Serine and arginine rich splicing factor 5 (SRSF5), Equus caballus

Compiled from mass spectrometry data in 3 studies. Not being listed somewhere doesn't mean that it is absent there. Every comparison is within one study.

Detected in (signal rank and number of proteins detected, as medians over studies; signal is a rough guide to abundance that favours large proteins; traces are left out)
superficial digital flexor tendon  #1300 of 4600 (1 study)
common digital extensor tendon  #1700 of 3800 (1 study)
deep digital flexor tendon  #1900 of 3900 (1 study)
articular cartilage  #1800 of 3000 (1 study)
myofibroblasts  #2200 of 3200 (1 study)

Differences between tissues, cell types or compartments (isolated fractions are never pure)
Equus caballus; superficial digital flexor tendon vs common digital extensor tendon: 1.6-fold higher (n=19)